**RHTO_02988 (C-1-tetrahydrofolate synthase), Rhodotorula toruloides**

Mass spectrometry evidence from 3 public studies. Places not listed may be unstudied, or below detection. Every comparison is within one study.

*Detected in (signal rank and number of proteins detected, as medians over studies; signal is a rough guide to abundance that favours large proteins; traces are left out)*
cultured cells  rank 230 of 2800 (3 studies, 62 to 340)

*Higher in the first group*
Rhodotorula toruloides cells grown on xylose in batch bioreactors | adapted strain with 20 mmol/L H2O2 (171 h) vs parental strain without H2O2 (168 h), both in late stationary phase | 2.1-fold (n=3)

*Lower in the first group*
Rhodotorula toruloides CBS 14 cells grown in batch bioreactor cultures under nitrogen limitation | xylose vs glucose as sole carbon source | 1.6-fold (n=3)
Rhodotorula toruloides cells grown on xylose in batch bioreactors | 120 h stationary phase vs 48 h exponential phase | 1.6-fold (n=3)
Rhodotorula toruloides cells grown on xylose in batch bioreactors | 168 h late stationary phase vs 48 h exponential phase | 2.1-fold (n=3)